## CD1B T-cell surface glycoprotein CD1b in Homo sapiens [P29016]

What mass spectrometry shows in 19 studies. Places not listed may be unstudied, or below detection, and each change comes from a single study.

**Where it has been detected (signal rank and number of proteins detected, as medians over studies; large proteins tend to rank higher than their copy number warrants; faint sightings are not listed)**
* monocyte-derived mature dendritic cells: no. 410 of 3900 (1 study)
* monocyte-derived mature dendritic cells (Homo sapiens with Human alphaherpesvirus 2): no. 460 of 3900 (1 study)
* monocyte-derived mature dendritic cells (Homo sapiens with Human alphaherpesvirus 1): no. 530 of 3900 (1 study)
* mature monocyte-derived dendritic cells (Homo sapiens with human herpesvirus 2): no. 820 of 3800 (1 study)
* mature monocyte-derived dendritic cells: no. 1100 of 3800 (1 study)
* SupT1 cells: no. 970 of 2300 (1 study)
* mature monocyte-derived dendritic cells (Homo sapiens with human herpesvirus 1): no. 1300 of 3800 (1 study)
* MOLT-4 cells: no. 2000 of 5600 (2 studies, 1400 to 2500)
* Jurkat cells: no. 3000 of 7500 (9 studies, middle half 2600 to 3900)
* monocyte-derived macrophages: no. 2400 of 4400 (2 studies, 930 to 3800)
* microglia: no. 3800 of 7200 (1 study)
* iPSC-derived macrophages: no. 4800 of 9100 (1 study)

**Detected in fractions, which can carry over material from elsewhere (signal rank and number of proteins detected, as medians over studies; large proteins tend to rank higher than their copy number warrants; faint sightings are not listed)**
* SupT1 cells, virions (Homo sapiens with Human immunodeficiency virus 1): no. 56 of 370 (1 study)
* Jurkat cells, extracellular vesicles: no. 820 of 4600 (1 study)

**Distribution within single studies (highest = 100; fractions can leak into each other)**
* DND-41 cells 100, MOLT-3 cells 83, HPB-ALL cells 81, P12-ICHIKAWA cells 61, down to COG-LL-402h cells 5
* Jurkat cells 100, SK-N-AS cells 7

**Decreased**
* squamous cell carcinoma vs adenocarcinoma, in early-stage non-small cell lung cancer tumours: 1.5× (n=32)
* M2c (M-CSF, then IL-10) vs M1 (GM-CSF, then LPS and IFN-γ), in primary human monocyte-derived macrophages differentiated in vitro from blood CD14+ monocytes: quantified only in M1 (n=4)

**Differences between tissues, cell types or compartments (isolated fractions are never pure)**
* 30,000 g pellet vs 10,000 g pellet, in extracellular vesicles from conditioned medium of human Jurkat cells: 1.9× higher (n=3)
* 100,000 g pellet vs 10,000 g pellet, in extracellular vesicles from conditioned medium of human Jurkat cells: 3.1× higher (n=3)